== glmU (Bifunctional protein GlmU) in Staphylococcus aureus ==

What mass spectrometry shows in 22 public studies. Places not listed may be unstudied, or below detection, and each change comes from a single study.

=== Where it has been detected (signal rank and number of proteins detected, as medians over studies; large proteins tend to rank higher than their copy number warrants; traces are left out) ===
- cultured cells [rank 460 of 1300 (20 studies, middle half 390 to 560)]

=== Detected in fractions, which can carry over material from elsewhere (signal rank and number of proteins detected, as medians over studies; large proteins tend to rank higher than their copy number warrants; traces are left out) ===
- cultured cells, culture medium [rank 190 of 800 (1 study)]

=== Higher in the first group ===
- Staphylococcus aureus USA300 JE2 strains grown in Mueller-Hinton broth | monensin-resistant mutant 1 vs susceptible parent strain | 1.3-fold (n=2)

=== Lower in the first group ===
- Staphylococcus aureus USA300 LAC wild-type cells grown in TSB | 500 µM 2,2-dipyridyl (6 h) vs untreated | 1.9-fold (n=3)
- cells of Staphylococcus aureus USA300 LAC grown in TSB | 16 h vs 3 h of growth | 1.6-fold (n=4)
- culture supernatant (secretome) of methicillin-resistant Staphylococcus aureus MRSA-1369 grown in chemically defined medium | SS1045B (0.5 uM, 18 h) vs DMSO vehicle | 2-fold (n=3)
- Staphylococcus aureus JE2 (MRSA) cultures grown on agar | growth in milk vs growth on BHI | 2.5-fold (n=5)
- Staphylococcus aureus JE2 (MRSA) cultures grown on agar | growth in milk vs growth on bovine serum | 1.7-fold (n=5)